Title: TG 18:2_20:0_18:2

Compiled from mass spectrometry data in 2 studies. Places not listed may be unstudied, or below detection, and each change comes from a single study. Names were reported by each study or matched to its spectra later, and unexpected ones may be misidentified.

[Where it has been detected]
  blood plasma (Homo sapiens)  1 study
  lung (Mus musculus)  1 study
  lung (Mus musculus with Mycobacterium tuberculosis)  1 study

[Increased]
  Alport syndrome vs healthy control [blood plasma of adult human donors]: 1.6× (n=20)
  diabetic kidney disease vs healthy control [blood plasma of adult human donors]: 1.9× (n=15)

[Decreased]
  12 weeks after Mycobacterium tuberculosis infection vs uninfected [lung of adult female BALB/c mice]: 1.5× (n=5)